# Pabpn1l – Embryonic polyadenylate-binding protein 2 in Rattus norvegicus

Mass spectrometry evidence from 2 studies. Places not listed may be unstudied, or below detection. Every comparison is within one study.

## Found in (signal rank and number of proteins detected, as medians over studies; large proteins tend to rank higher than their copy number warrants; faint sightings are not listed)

- spleen — no. 690 of 2600 (1 study)
- lung — no. 1100 of 2700 (1 study)
- brain — no. 1900 of 2800 (1 study)
- nucleus accumbens — no. 2500 of 4600 (1 study)

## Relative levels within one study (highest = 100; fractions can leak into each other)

- testis 100, spleen 62, lung 33, brain 26, down to kidney 18